TGGT1_411430 (rhoptry protein ROP5), Toxoplasma gondii

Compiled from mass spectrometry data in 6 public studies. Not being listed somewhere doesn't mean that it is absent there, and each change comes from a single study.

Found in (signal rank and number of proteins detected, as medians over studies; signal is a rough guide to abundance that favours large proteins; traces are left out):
• tachyzoites; rank 340 of 4400 (3 studies, 340 to 470)
• cultured cells; rank 350 of 2600 (1 study)

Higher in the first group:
• Toxoplasma gondii infection vs uninfected — cultured human cells — quantified only in infected (n=6)
• 1% oxygen vs 21% oxygen, in parasites with wild-type TgPRO — Toxoplasma gondii tachyzoites (RH dKU80 background) complemented with TgPRO, grown in human fibroblasts and isolated — 1.5-fold (n=3)